## Met-Leu

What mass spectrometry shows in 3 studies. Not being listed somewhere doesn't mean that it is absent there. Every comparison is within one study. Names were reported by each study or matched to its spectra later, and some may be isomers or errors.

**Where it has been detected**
  HOG cells (Homo sapiens)  1 study
  feces (Homo sapiens)  1 study
  adult female worms (Schistosoma mansoni)  1 study

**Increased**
  unpaired adult female Schistosoma mansoni worms cultured in vitro; ascorbate vs no ascorbate (24 h): 2.9-fold (n=5)
  feces of infants and young children; age 2 months vs birth: 2.7-fold (n=40)
  feces of infants and young children; age 6 months vs birth: 3-fold (n=40)
  feces of infants and young children; age 24 months vs birth: 3.1-fold (n=40)

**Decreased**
  human HOG oligodendroglioma cells expressing empty vector; BAY 2402234 vs DMSO, in empty-vector cells: 1.6-fold (n=8)
  human HOG oligodendroglioma cells expressing IDH1 R132H; BAY 2402234 vs DMSO, in IDH1 R132H cells: 1.6-fold (n=8)